Title: Chlorocebus sabaeus HMBS – Hydroxymethylbilane synthase [A0A0D9S3R9]

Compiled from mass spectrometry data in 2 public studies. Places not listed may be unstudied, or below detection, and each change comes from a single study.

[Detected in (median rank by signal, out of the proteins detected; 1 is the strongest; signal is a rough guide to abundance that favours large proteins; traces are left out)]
Vero E6 cells (Chlorocebus sabaeus with Severe acute respiratory syndrome coronavirus 2)  #3100 of 6100 (1 study)
Vero E6 cells  #3400 of 6100 (1 study)
COS-7 cells  #4100 of 7900 (1 study)